Title: Oxylipins in brown adipose tissue of sedentary adult female F344 rats

Brown adipose tissue was collected from adult female Fischer 344 rats, which entered the study at six months of age and served as sedentary controls in an eight-week treadmill endurance training study. The controls were placed on a stationary treadmill on a schedule similar to that of the trained rats. Oxylipins, the oxidised signalling lipids made from polyunsaturated fatty acids such as linoleic and arachidonic acid, were extracted on solid-phase columns and measured by targeted LC-MS/MS.

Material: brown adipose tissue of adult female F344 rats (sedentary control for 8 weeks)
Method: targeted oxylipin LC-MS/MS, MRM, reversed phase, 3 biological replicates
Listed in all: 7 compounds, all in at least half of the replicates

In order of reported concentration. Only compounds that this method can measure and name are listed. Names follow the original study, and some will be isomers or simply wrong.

Rank	Name
1	13-HpODE
2	13-HODE
3	9-HETE
4	11,12-EpETrE
5	9-HODE
6	14,15-EpETrE
7	9,10-DiHOME

The linoleic acid products 13-HpODE and its reduced form 13-HODE lead the list, and 9-HODE is also prominent, with the diol 9,10-DiHOME far lower. Arachidonic acid contributes 9-HETE and the epoxide 11,12-EpETrE, with the epoxide 14,15-EpETrE at a much lower share. Hydroperoxides and 9-HETE can also form by non-enzymatic oxidation, so part of their signal may come from handling.